## Pseudomonas putida aotP (Arginine/ornithine transport ATP-binding protein AotP)

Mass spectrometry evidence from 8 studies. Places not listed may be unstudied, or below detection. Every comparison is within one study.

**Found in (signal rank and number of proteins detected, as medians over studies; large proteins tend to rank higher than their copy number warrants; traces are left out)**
* cultured cells | no. 940 of 2200 (8 studies, middle half 870 to 1100)

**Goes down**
* Pseudomonas putida KT2440 CRISPRi strains engineered for isoprenol production | CRISPRi PP_0751+PP_0815+PP_4189 vs control strain | 1.9x (n=3)
* Pseudomonas putida KT2440 CRISPRi strains engineered for isoprenol production | CRISPRi PP_0751+PP_4191 vs control strain | 1.5x (n=3)
* Pseudomonas putida KT2440 CRISPRi strains engineered for isoprenol production | CRISPRi PP_0751+PP_4192 vs control strain | 1.7x (n=3)
* Pseudomonas putida KT2440 CRISPRi strains engineered for isoprenol production | CRISPRi PP_0813+PP_0814+PP_0815 vs control strain | 1.6x (n=3)
* Pseudomonas putida KT2440 CRISPRi strains engineered for isoprenol production | CRISPRi PP_0814+PP_0815+PP_1506 vs control strain | 2.8x (n=3)